# PS P-18:0_20:4

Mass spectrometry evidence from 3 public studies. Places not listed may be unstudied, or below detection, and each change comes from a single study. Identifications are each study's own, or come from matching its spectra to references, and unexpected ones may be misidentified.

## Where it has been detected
inguinal adipose tissue (Mus musculus) — 1 study
perigonadal adipose tissue (Mus musculus) — 1 study
liver (Mus musculus) — 1 study
liver tumor (Mus musculus) — 1 study

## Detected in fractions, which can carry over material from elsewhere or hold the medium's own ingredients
heart, mitochondria (Mus musculus) — 1 study